# Sulfate adenylyltransferase subunit 2 (cysD), Pseudomonas putida

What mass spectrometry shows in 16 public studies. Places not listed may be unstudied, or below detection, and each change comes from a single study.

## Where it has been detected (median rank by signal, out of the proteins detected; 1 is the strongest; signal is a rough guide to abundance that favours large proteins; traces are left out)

cultured cells  no. 380 of 2000 (15 studies, middle half 330 to 460)

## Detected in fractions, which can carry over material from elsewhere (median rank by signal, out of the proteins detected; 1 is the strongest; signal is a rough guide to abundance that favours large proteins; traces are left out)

cultured cells, membranes  no. 400 of 2400 (1 study)

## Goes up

30 mM NaF vs no NaF in PP_3125 deletion, in Pseudomonas putida KT2440 cells in early exponential growth: 2.1x (n=3)
0.2 mM NaF vs no NaF in crcB deletion, in Pseudomonas putida KT2440 cells in early exponential growth: 2x (n=3)
acetate-evolved clone vs parental strain, both grown in 100 mM acetate, in genome-reduced Pseudomonas putida KT2440 SEM1.4 cells grown on acetate minimal medium: 1.6x (n=4)

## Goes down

2-aminoethylphosphonate as sole phosphorus source vs low phosphate, in membrane-enriched fraction of cultured Pseudomonas putida BIRD-1 ΔaepXVW mutant cells: 2x (n=3)
1 g/L isoprenol vs glucose, in Pseudomonas putida KT2440 wild-type cells carrying plasmid pTE518: 1.6x (n=2)
2 g/L isoprenol vs glucose, in Pseudomonas putida KT2440 wild-type cells carrying plasmid pTE518: 1.6x (n=2)
CRISPRi PP_0368+PP_0528+PP_0812 vs control strain, in Pseudomonas putida KT2440 CRISPRi strains engineered for isoprenol production: 1.8x (n=3)